== Arg-Lys ==

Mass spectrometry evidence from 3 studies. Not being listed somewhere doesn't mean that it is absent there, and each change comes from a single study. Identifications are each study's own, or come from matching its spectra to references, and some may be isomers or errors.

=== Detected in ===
- A549 cells (Homo sapiens) | 1 study
- A549 cells (Homo sapiens with Rickettsia parkeri) | 1 study
- cecal contents (Mus musculus) | 1 study
- cecal contents (Mus musculus with Eggerthella lenta) | 1 study
- large intestine contents (Mus musculus) | 1 study
- large intestine contents (Mus musculus with Eggerthella lenta) | 1 study
- small intestine contents (Mus musculus) | 1 study
- small intestine contents (Mus musculus with Eggerthella lenta) | 1 study
- small intestine lumen (microbial community with Homo sapiens) | 1 study

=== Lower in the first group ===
- Rickettsia parkeri infection (4 days) vs mock-infected, in human A549 cells: 1.7x (n=5)